**Heart metabolites in C57BL/6J mice collected under ketamine anesthesia versus after cervical dislocation**

Fasted adult male C57BL/6J mice either were deeply anesthetized with ketamine while their hearts were removed, or were killed by cervical dislocation first. Tissue was frozen in liquid nitrogen within about three minutes and extracted for HILIC LC-MS in negative ion mode. Ketamine is an NMDA-receptor antagonist used as an injectable anesthetic.

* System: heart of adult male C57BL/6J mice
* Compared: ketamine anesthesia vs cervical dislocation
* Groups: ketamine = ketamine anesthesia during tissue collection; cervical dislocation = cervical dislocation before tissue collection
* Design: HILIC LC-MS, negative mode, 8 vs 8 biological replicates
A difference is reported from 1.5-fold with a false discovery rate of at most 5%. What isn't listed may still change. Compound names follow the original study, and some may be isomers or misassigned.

Of 64 compounds compared, 4 were higher and 10 lower in “ketamine” than in “cervical dislocation”.

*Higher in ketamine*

| Metabolite | Fold | Replicates agreeing |
| --- | --- | --- |
| ATP | 2.7x | 7/8 |
| Hexose phosphate | 2.1x | 8/8 |
| Citric acid | 1.8x | 8/8 |
| Phosphocreatine | 1.8x | 7/8 |

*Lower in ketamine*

| Compound | Fold | Replicates agreeing |
| --- | --- | --- |
| Xanthosine | 6.3x | 8/8 |
| Adenine | 4.9x | 8/8 |
| Xanthine | 4.4x | 8/8 |
| Lactic acid | 3.9x | 8/8 |
| Uridine | 3.2x | 8/8 |
| Uracil | 2.6x | 8/8 |
| Glycerol 3-phosphate | 2.6x | 8/8 |
| Succinic acid | 2.6x | 8/8 |
| Ribulose 5-phosphate or Ribose 5-phosphate | 2.2x | 6/8 |
| Guanine | 1.8x | 8/8 |

ATP, phosphocreatine, hexose phosphate and citrate are higher under ketamine, and purine breakdown products (xanthosine, adenine, xanthine, guanine), uridine, uracil and lactate are lower. These shifts fit less post-mortem ischemia in hearts taken from living anesthetized animals. The effect varied a good deal between the ketamine-treated mice, some of which looked close to the cervical dislocation group.